Danio rerio Tripartite motif-containing 55a (trim55a)

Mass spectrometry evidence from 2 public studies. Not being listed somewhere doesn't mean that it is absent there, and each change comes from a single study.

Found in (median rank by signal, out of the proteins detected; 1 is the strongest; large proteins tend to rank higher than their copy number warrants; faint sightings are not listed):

  ventricle — no. 1300 of 5000 (1 study)
  atrium — no. 1900 of 5300 (1 study)
  larval trunk — no. 3200 of 5700 (1 study)